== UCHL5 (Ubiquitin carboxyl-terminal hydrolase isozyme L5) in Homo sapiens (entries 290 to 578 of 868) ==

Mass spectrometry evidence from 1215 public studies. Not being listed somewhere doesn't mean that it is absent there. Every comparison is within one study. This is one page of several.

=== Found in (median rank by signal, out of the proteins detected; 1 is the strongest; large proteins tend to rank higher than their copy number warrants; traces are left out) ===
  LX-2 cells — rank 1800 of 7300 (2 studies, 1300 to 2200)
  SKOV3-IP1 cells — rank 1600 of 6300 (1 study)
  HFFF-TERT fibroblasts — rank 1700 of 6900 (2 studies, 1700 to 1800)
  cervical squamous cell carcinoma cells — rank 1600 of 6300 (1 study)
  pancreas — rank 1400 of 4500 (5 studies, 1200 to 2400)
  A549 cells (Homo sapiens with Simian adenovirus Y25 with Severe acute respiratory syndrome coronavirus 2) — rank 1700 of 6400 (1 study)
  SaOS-2 cells — rank 1700 of 7000 (1 study)
  SQ20B cells — rank 1200 of 3200 (1 study)
  A1847 cells — rank 1400 of 4400 (1 study)
  lung endothelial cells — rank 1900 of 8500 (1 study)
  HPNE cells — rank 1500 of 4900 (1 study)
  kidney endothelial cells — rank 1900 of 8500 (1 study)
  pericytes (Homo sapiens with Severe acute respiratory syndrome coronavirus 2) — rank 1700 of 6500 (1 study)
  MOLM-13 cells — rank 1500 of 4800 (4 studies, 560 to 1700)
  BT-20 cells — rank 1600 of 6000 (2 studies, 1400 to 1900)
  Ewing sarcoma cells — rank 1800 of 7300 (1 study)
  hTERT RPE-1 cells — rank 1800 of 7100 (3 studies, 1300 to 2200)
  colon goblet cells — rank 1700 of 6800 (1 study)
  CD3+ T cells — rank 1200 of 3100 (1 study)
  urothelial tumor cells — rank 1300 of 3700 (1 study)
  exocrine pancreas — rank 1600 of 5800 (2 studies, 1400 to 1800)
  coronary artery endothelial cells — rank 1500 of 4800 (2 studies, 1300 to 1600)
  MDA-MB-468 cells — rank 1600 of 5600 (5 studies, 1200 to 1900)
  conventional CD4+ T cells — rank 1200 of 3000 (1 study)
  A549 cells (Homo sapiens with Severe acute respiratory syndrome coronavirus 2) — rank 1300 of 4100 (4 studies, 1100 to 1600)
  MDA-MB-231-LM2 cells — rank 1600 of 5600 (1 study)
  lentoid bodies — rank 2000 of 8700 (1 study)
  peripheral blood leukemia cells — rank 1600 of 5600 (3 studies, 1600 to 1900)
  U-87 MG cells — rank 1900 of 7900 (2 studies, 1600 to 2200)
  tonsil — rank 1500 of 5000 (1 study)
  lung tumor — rank 1500 of 4700 (5 studies, 1100 to 3100)
  intestinal epithelial cell monolayers — rank 1600 of 5500 (1 study)
  enteroids — rank 1700 of 6300 (1 study)
  iPSC-derived neural cells — rank 2000 of 8300 (1 study)
  pericytes (Homo sapiens with Human immunodeficiency virus 1 with Severe acute respiratory syndrome coronavirus 2) — rank 1700 of 6500 (1 study)
  ABC-1 cells — rank 1200 of 3300 (1 study)
  retinal pigment epithelium — rank 1800 of 7100 (1 study)
  hESC-derived organoids — rank 1800 of 7200 (1 study)
  TT cells — rank 1900 of 8100 (1 study)
  retina — rank 1400 of 4100 (2 studies)
  A549 cells (Homo sapiens with Influenza A virus) — rank 1800 of 7100 (4 studies, 1500 to 2200)
  iPSC-derived myoblasts — rank 1600 of 5700 (1 study)
  VCaP cells — rank 1700 of 6300 (2 studies, 1300 to 2200)
  endothelial colony forming cells — rank 2000 of 8300 (1 study)
  chronic lymphocytic leukemia cells — rank 1300 of 3800 (3 studies, 1200 to 1400)
  HaCaT cells — rank 1500 of 4900 (6 studies, 1100 to 2200)
  glioma stem cells — rank 1800 of 7000 (3 studies, 1100 to 6900)
  activated CD4+ T cells — rank 1300 of 3400 (1 study)
  OMM2.3 cells — rank 1300 of 3300 (1 study)
  mesangial cells — rank 1800 of 6800 (1 study)
  UMRC-2 cells — rank 1100 of 2400 (1 study)
  U251 cells — rank 1600 of 5400 (3 studies, 1200 to 2100)
  jejunal enteroids — rank 1800 of 6700 (1 study)
  AML blasts — rank 1700 of 5800 (2 studies, 1300 to 2000)
  OKF6/TERT1 cells — rank 1400 of 4100 (1 study)
  aortic endothelial cells — rank 1700 of 6100 (2 studies, 1700 to 1800)
  SU.86.86 cells — rank 2000 of 7900 (1 study)
  HepG2 cells — rank 1700 of 5700 (20 studies, middle half 1500 to 1800)
  skeletal muscle — rank 1300 of 3700 (6 studies, 700 to 2300)
  liver endothelial cells — rank 2000 of 8400 (1 study)
  type 1 skeletal muscle fibers — rank 960 of 1900 (1 study)
  white matter — rank 1600 of 5200 (2 studies, 1400 to 1900)
  LNCaP AI cells — rank 1800 of 6700 (1 study)
  iPSC-derived microglia — rank 1800 of 6700 (2 studies, 1600 to 2000)
  MRC-5 cells — rank 1300 of 3500 (1 study)
  type 2 skeletal muscle fibers — rank 970 of 1900 (1 study)
  OMM2.5 cells — rank 1300 of 3400 (1 study)
  induced pluripotent stem cells — rank 2000 of 7700 (15 studies, middle half 1700 to 2400)
  temporal cortex — rank 1500 of 4800 (2 studies, 1400 to 1700)
  adrenal gland — rank 1900 of 6900 (2 studies, 1500 to 2200)
  ECRF24 cells — rank 1300 of 3300 (1 study)
  BE(2)-C cells — rank 1700 of 5400 (2 studies, 1600 to 1700)
  fibroblasts (Homo sapiens with Human betaherpesvirus 5) — rank 1900 of 6900 (1 study)
  kidney tubular epithelial cells — rank 2200 of 9200 (1 study)
  LM2 cells — rank 1900 of 7400 (1 study)
  regulatory T cells — rank 1300 of 3100 (1 study)
  colon organoids — rank 1700 of 5400 (2 studies, 1400 to 1900)
  stem cell-derived islets — rank 1500 of 4700 (1 study)
  prostate tumor xenograft — rank 870 of 1500 (1 study)
  keratinocytes — rank 1400 of 4100 (6 studies, 520 to 2200)
  pancreatic stroma — rank 1700 of 5300 (1 study)
  iPSC-derived podocytes — rank 1300 of 3400 (1 study)
  bone marrow plasma cells — rank 1600 of 4900 (2 studies, 960 to 2200)
  breast tumor — rank 1500 of 4400 (6 studies, 1200 to 3200)
  IMR-32 cells — rank 1300 of 3200 (1 study)
  AGS cells — rank 1700 of 5300 (3 studies, 1300 to 1700)
  gastric cancer cell lines — rank 2000 of 7500 (1 study)
  pancreatic duct-like organoids — rank 1600 of 5200 (2 studies, 1500 to 1800)
  Capan-2 cells — rank 1100 of 2400 (3 studies, 1100 to 1700)
  N/TERT-1 keratinocytes — rank 1900 of 6900 (1 study)
  bronchial epithelial cells (Homo sapiens with Severe acute respiratory syndrome-related coronavirus) — rank 1700 of 5400 (1 study)
  glioblastoma cells — rank 1800 of 6400 (5 studies, 820 to 2300)
  Huh1 cells — rank 1800 of 5900 (2 studies, 1600 to 1900)
  GAMG cells — rank 2000 of 7400 (1 study)
  fibroblasts (Homo sapiens with Murine respirovirus) — rank 2000 of 7300 (1 study)
  LNCaP cells — rank 1500 of 4000 (7 studies, 1300 to 1800)
  PC-3 cells — rank 1800 of 5800 (10 studies, middle half 1500 to 1900)
  skin — rank 1500 of 4200 (6 studies, 1200 to 2400)
  blood outgrowth endothelial cells — rank 2100 of 8300 (1 study)
  pancreatic stellate cells — rank 1500 of 4200 (1 study)
  osteoblasts — rank 2000 of 7100 (1 study)
  right atrium — rank 1700 of 5200 (2 studies, 1600 to 1800)
  thymus — rank 1300 of 3100 (1 study)
  SW1710 cells — rank 1200 of 2500 (1 study)
  astrocytes (Homo sapiens with Human immunodeficiency virus 1 with Severe acute respiratory syndrome coronavirus 2) — rank 1700 of 5600 (1 study)
  BT40 cells — rank 1600 of 4600 (1 study)
  ML-2 cells — rank 1800 of 5800 (1 study)
  Hs 578T cells — rank 1800 of 5600 (2 studies, 890 to 2600)
  astrocytes (Homo sapiens with Severe acute respiratory syndrome coronavirus 2) — rank 1800 of 5600 (1 study)
  trophectoderm-like cells — rank 2200 of 8600 (1 study)
  AsPC-1 cells — rank 1500 of 4000 (3 studies, 1200 to 1600)
  NCH82 cells — rank 1200 of 2600 (1 study)
  Ishikawa cells — rank 1700 of 5400 (2 studies, 1300 to 2200)
  DKFZ-BT40 cells — rank 1800 of 5600 (1 study)
  iPSC-derived neurons — rank 1900 of 6800 (6 studies, 1800 to 2500)
  dermal lymphatic endothelial cells — rank 1600 of 4600 (1 study)
  HCCLM3 cells — rank 1800 of 5800 (1 study)
  epidermis of skin equivalent — rank 1400 of 3700 (1 study)
  skin-derived mast cells — rank 1500 of 4100 (1 study)
  BEAS-2B cells — rank 1700 of 5100 (2 studies, 1500 to 1900)
  NCI-H1975 cells — rank 1800 of 5500 (2 studies, 1700 to 1800)
  HUVEC — rank 1900 of 6500 (5 studies, 1500 to 4000)
  podocytes — rank 1300 of 2900 (1 study)
  neural progenitor cells — rank 2000 of 7300 (3 studies, 1000 to 2500)
  adipose tissue mast cells — rank 1300 of 3000 (1 study)
  trophectoderm stem cells — rank 1300 of 3000 (1 study)
  786-O cells — rank 1000 of 1900 (2 studies, 910 to 1200)
  bone marrow mesenchymal stem cells — rank 1800 of 5500 (2 studies, 1500 to 2100)
  left atrium — rank 1800 of 5300 (1 study)
  peripheral blood AML blasts — rank 1800 of 5500 (1 study)
  H1299 cells — rank 2100 of 7300 (3 studies, 1200 to 2600)
  MO3.13 cells — rank 1100 of 2000 (3 studies, 1000 to 1200)
  sperm — rank 1500 of 4000 (7 studies, 920 to 1600)
  cerebral organoids — rank 1900 of 6100 (7 studies, 1200 to 3300)
  mesenchymal stem cells — rank 2000 of 6900 (2 studies)
  HaCaT cells (Homo sapiens with Human alphaherpesvirus 1) — rank 1800 of 5800 (1 study)
  HPAC cells — rank 1200 of 2400 (3 studies, 1200 to 1300)
  adipocytes — rank 1500 of 3700 (2 studies, 1400 to 1600)
  HPAF-II cells — rank 1300 of 2700 (3 studies, 1200 to 1600)
  induced regulatory T cells — rank 1400 of 3500 (1 study)
  glioblastoma stem cells — rank 1400 of 3400 (1 study)
  soleus muscle — rank 1700 of 4700 (2 studies, 1500 to 1800)
  UPMM3 cells — rank 1400 of 3200 (1 study)
  HK-2 cells — rank 1700 of 4600 (2 studies, 1100 to 2200)
  A549-ACE2 cells (Homo sapiens with Severe acute respiratory syndrome-related coronavirus) — rank 1900 of 5700 (1 study)
  MDA-MB-231 cells — rank 1700 of 4900 (31 studies, middle half 1400 to 2100)
  transplanted colon organoids — rank 1700 of 4700 (1 study)
  HK-2 cells (Homo sapiens with Severe acute respiratory syndrome coronavirus 2) — rank 1600 of 4300 (1 study)
  NCI-H1568 cells — rank 2100 of 7200 (1 study)
  CD34+ hematopoietic stem/progenitor cells — rank 2100 of 7000 (1 study)
  HPDE cells — rank 1200 of 2500 (1 study)
  COR-L24 cells — rank 2300 of 8500 (1 study)
  skin mast cells — rank 1300 of 2900 (1 study)
  PNT1A cells — rank 1800 of 5300 (1 study)
  pheochromocytoma cells — rank 1500 of 3600 (1 study)
  dermal fibroblasts — rank 1900 of 5700 (9 studies, middle half 1700 to 2300)
  HMEC-1 cells — rank 1400 of 3300 (1 study)
  umbilical vein endothelial cells — rank 1900 of 5600 (4 studies, 1500 to 2000)
  heart left ventricle — rank 1900 of 5500 (3 studies, 1800 to 2000)
  OV231 cells — rank 2100 of 7200 (1 study)
  TEX cells — rank 2100 of 6800 (1 study)
  A549 cells (Homo sapiens with Influenza B virus) — rank 1800 of 5300 (1 study)
  bronchial epithelial cells (Homo sapiens with Severe acute respiratory syndrome coronavirus 2) — rank 1800 of 5400 (1 study)
  DAOY cells — rank 1900 of 5900 (2 studies, 1700 to 2200)
  foreskin fibroblasts — rank 1800 of 4900 (2 studies)
  Huh7 cells (Homo sapiens with SARS coronavirus) — rank 2000 of 6500 (1 study)
  peripheral blood leukocytes — rank 1600 of 4100 (1 study)
  CFPAC-1 cells — rank 1200 of 2200 (2 studies, 1000 to 1300)
  CD8+ T cells — rank 1300 of 2600 (3 studies, 980 to 1400)
  embryonic stem cells — rank 2200 of 7200 (5 studies, 1700 to 2900)
  blastocyst — rank 1900 of 5800 (1 study)
  endothelial cells — rank 1700 of 4300 (1 study)
  iPSC-derived midbrain progenitor cells — rank 2100 of 6700 (1 study)
  ARPE-19 cells — rank 2100 of 6600 (2 studies, 1900 to 2300)
  HMC3 cells — rank 2300 of 8100 (2 studies, 1400 to 3200)
  B cells — rank 1400 of 2900 (3 studies, 1100 to 3600)
  143B cells — rank 1700 of 4500 (1 study)
  bronchial epithelial cells — rank 1700 of 4600 (2 studies, 1700 to 1800)
  skin tumor — rank 2100 of 6500 (1 study)
  cultured adipocytes — rank 2000 of 6000 (1 study)
  NCI-H292 cells — rank 1200 of 2000 (1 study)
  PL45 cells — rank 1300 of 2500 (1 study)
  fibroblasts — rank 2000 of 5700 (6 studies, 1700 to 2400)
  esophagus — rank 2000 of 5800 (3 studies, 1800 to 2500)
  melanoma — rank 2200 of 7300 (3 studies, 540 to 2400)
  BxPC-3 cells — rank 1500 of 3300 (3 studies, 1200 to 1500)
  EA.hy926 cells — rank 2300 of 7900 (2 studies, 2300 to 2400)
  KM12 cells — rank 2000 of 5500 (2 studies, 1800 to 2100)
  astrocytes — rank 1700 of 4000 (3 studies, 1200 to 2000)
  myocardium — rank 2000 of 6000 (1 study)
  RD cells — rank 2300 of 7700 (2 studies, 2100 to 2600)
  RPE1 cells — rank 1600 of 3800 (4 studies, 1400 to 2500)
  CD34+ bone marrow cells — rank 1700 of 4100 (1 study)
  RPTEC/TERT1 cells — rank 1500 of 3300 (2 studies, 1400 to 1600)
  dermal microvascular endothelial cells — rank 2200 of 6700 (2 studies, 2100 to 2300)
  TIG-3 cells — rank 2200 of 6700 (1 study)
  prefrontal cortex — rank 2500 of 8500 (1 study)
  naive B cells — rank 1500 of 3300 (2 studies, 1300 to 1800)
  DKFZ-BT66 cells — rank 2000 of 5700 (1 study)
  Caco-2 cells (Homo sapiens with Severe acute respiratory syndrome coronavirus 2) — rank 1900 of 5100 (4 studies, 1600 to 2900)
  MUTZ-3 cells — rank 1700 of 4200 (1 study)
  NCI-H2030 cells — rank 2200 of 6500 (2 studies, 1900 to 2400)
  epithelial cells — rank 1400 of 2900 (1 study)
  UM-UC-3 cells — rank 1900 of 5200 (1 study)
  organotypic epidermis — rank 2200 of 6700 (1 study)
  SUIT-2 cells — rank 1300 of 2300 (2 studies, 1100 to 1500)
  macrophages — rank 1600 of 3600 (2 studies, 1200 to 2100)
  anterior lens capsule — rank 2000 of 5500 (1 study)
  granulosa cells — rank 1800 of 4600 (3 studies, 1600 to 2100)
  HSMM-C3 cells — rank 1800 of 4100 (1 study)
  pericytes — rank 2200 of 6500 (1 study)
  neuroepithelial stem cells — rank 1600 of 3200 (1 study)
  ovarian tumor — rank 2400 of 7300 (3 studies, 1800 to 2800)
  midbrain organoids — rank 1800 of 4400 (2 studies, 1300 to 2400)
  NCI-H23 cells — rank 2100 of 6100 (2 studies, 1700 to 2600)
  ovarian clear cell carcinoma cells — rank 2200 of 6100 (1 study)
  SCC61 cells — rank 1600 of 3300 (1 study)
  coronary artery smooth muscle cells — rank 1700 of 3600 (2 studies, 1500 to 1800)
  bone marrow leukemic blasts — rank 1300 of 2200 (1 study)
  low-density neutrophils — rank 1600 of 3200 (1 study)
  HFF-1 cells (Homo sapiens with Human betaherpesvirus 5) — rank 2000 of 5100 (1 study)
  iPSC-derived cardiac cells — rank 2300 of 6800 (1 study)
  patient-derived tumoroids — rank 2300 of 6600 (1 study)
  H9 embryonic stem cells — rank 1900 of 4600 (1 study)
  gingival fibroblasts (Homo sapiens with Human alphaherpesvirus 1) — rank 2000 of 5200 (1 study)
  HSC-6 cells — rank 1600 of 3200 (1 study)
  SK-HEP-1 cells — rank 1700 of 3600 (1 study)
  IMR-90 cells — rank 2400 of 7500 (1 study)
  perirhinal cortex — rank 2000 of 4900 (1 study)
  HFF-1 cells — rank 2100 of 5400 (3 studies, 1800 to 3300)
  monocyte-derived macrophages — rank 2000 of 5000 (8 studies, middle half 1800 to 2300)
  interventricular septum — rank 2100 of 5400 (1 study)
  urothelial cells (Homo sapiens with BK polyomavirus) — rank 2500 of 7500 (1 study)
  iPSC-derived cortical neurons — rank 2100 of 5500 (2 studies, 2000 to 2200)
  CD4+ CAR-T cells — rank 2000 of 5100 (1 study)
  patient-derived glioblastoma cells — rank 1800 of 4100 (1 study)
  liver — rank 2000 of 4700 (19 studies, middle half 1800 to 2500)
  kidney tubulointerstitium — rank 2300 of 6800 (1 study)
  urothelial cells — rank 2500 of 7500 (1 study)
  colorectal adenoma — rank 2100 of 5200 (2 studies, 1900 to 2200)
  cancer-associated fibroblasts — rank 2300 of 6700 (2 studies, 1700 to 3000)
  lung — rank 2100 of 5300 (4 studies, 1300 to 2400)
  Patu-T cells — rank 1500 of 2800 (1 study)
  monocytes (Homo sapiens with Zika virus) — rank 1500 of 2800 (1 study)
  blood neutrophils — rank 1800 of 4000 (5 studies, 1200 to 2200)
  rectal cancer — rank 1800 of 4000 (1 study)
  hepatic progenitor cells — rank 1700 of 3400 (1 study)
  pancreatic tumor — rank 2600 of 8200 (2 studies, 2500 to 2700)
  K029A cells — rank 2300 of 6600 (1 study)
  H1975 cells — rank 1600 of 3000 (1 study)
  pluripotent stem cells — rank 2200 of 5600 (1 study)
  HepAD38 cells — rank 1900 of 4400 (1 study)
  urinary bladder — rank 2000 of 4600 (1 study)
  lung microvascular endothelial cells — rank 2000 of 4600 (1 study)
  H1944 cells — rank 1500 of 2700 (1 study)
  92-1 cells — rank 1600 of 2900 (1 study)
  heart — rank 1600 of 3100 (4 studies, 650 to 2600)
  NCI-H1650 cells — rank 1700 of 3300 (1 study)
  liver spheroids — rank 2300 of 5900 (1 study)
  iPSC-derived cardiomyocyte differentiation culture — rank 1900 of 4400 (1 study)
  nasal mucosa — rank 1900 of 4000 (1 study)
  teratoma — rank 1700 of 3400 (1 study)
  UPMM2 cells — rank 1600 of 3000 (1 study)
  brain — rank 2100 of 4900 (4 studies, 1400 to 2400)
  jejunal mucosa — rank 2400 of 6400 (1 study)
  LN-18 cells — rank 1400 of 2300 (1 study)
  left ventricle — rank 2100 of 5000 (5 studies, 1700 to 4000)
  stem cell-derived cardiomyocyte aggregates — rank 1900 of 4000 (1 study)
  PANC-1 and stellate cell co-culture — rank 1400 of 2200 (1 study)
  alveolar type 2 epithelial cells — rank 1500 of 2600 (1 study)
  hippocampus — rank 2100 of 4700 (2 studies, 1600 to 2500)
  SK-MEL-239 cells — rank 2100 of 4700 (1 study)
  breast — rank 2400 of 6600 (2 studies, 2100 to 2800)
  colorectal tumor — rank 2100 of 5100 (4 studies, 1700 to 2800)
  dental pulp stem cells — rank 2000 of 4400 (1 study)
  monocytes — rank 1600 of 2900 (4 studies, 1200 to 2300)
  iPS cells — rank 1900 of 3800 (4 studies, 1600 to 2200)
  SU-DIPGXIII cells — rank 1600 of 2600 (1 study)
  iPSC-derived macrophages — rank 2200 of 5300 (3 studies, 1900 to 2300)
  hTERT-BJ-5ta fibroblasts — rank 1500 of 2300 (1 study)
  C-28/I2 cells — rank 1900 of 3800 (1 study)
  endometrium — rank 1900 of 4000 (1 study)
  kidney tubules — rank 2200 of 5000 (1 study)
  skin fibroblasts — rank 2000 of 4400 (7 studies, 1400 to 3700)
  monocyte-derived dendritic cells — rank 1400 of 2100 (1 study)
  bone marrow mesenchymal stromal cells — rank 2100 of 4800 (2 studies, 1800 to 2500)
  differentiated neural progenitor cells — rank 2400 of 5900 (1 study)
  jejunal enterocytes — rank 2400 of 6200 (1 study)
  cerebral cortex — rank 2300 of 5500 (4 studies, 1800 to 2500)